== CHLRE_13g566150v5 (rRNA methyltransferase 1, mitochondrial), Chlamydomonas reinhardtii ==

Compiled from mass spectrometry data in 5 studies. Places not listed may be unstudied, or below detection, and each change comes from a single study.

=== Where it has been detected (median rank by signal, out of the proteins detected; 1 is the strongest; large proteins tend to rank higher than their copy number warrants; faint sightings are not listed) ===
* cultured cells  rank 2200 of 7100 (3 studies, 2100 to 3200)

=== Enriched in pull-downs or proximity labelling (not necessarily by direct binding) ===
* HA-tagged uS3 pull-down (chloramphenicol) vs wild-type untagged control pull-down — anti-HA pull-downs from Chlamydomonas reinhardtii cells — quantified only in uS3 chloramphenicol (n=3)
* uL5c-HA pull-down vs untagged control, both at 25 °C — anti-HA pull-downs of plastid ribosomes (uL5c-HA) from Chlamydomonas reinhardtii CC-1690 cells vs anti-HA pull-downs from Chlamydomonas reinhardtii CC-1690 cells without HA-tagged protein — quantified only in L5-HA 25C (n=3)
* uL5c-HA pull-down vs untagged control, both after 15 min at 40 °C — anti-HA pull-downs of plastid ribosomes (uL5c-HA) from Chlamydomonas reinhardtii CC-1690 cells vs anti-HA pull-downs from Chlamydomonas reinhardtii CC-1690 cells without HA-tagged protein — quantified only in L5-HA 15 min heat (n=3)
* uL5c-HA pull-down vs untagged control, both after 180 min at 40 °C — anti-HA pull-downs of plastid ribosomes (uL5c-HA) from Chlamydomonas reinhardtii CC-1690 cells vs anti-HA pull-downs from Chlamydomonas reinhardtii CC-1690 cells without HA-tagged protein — quantified only in L5-HA 180 min heat (n=3)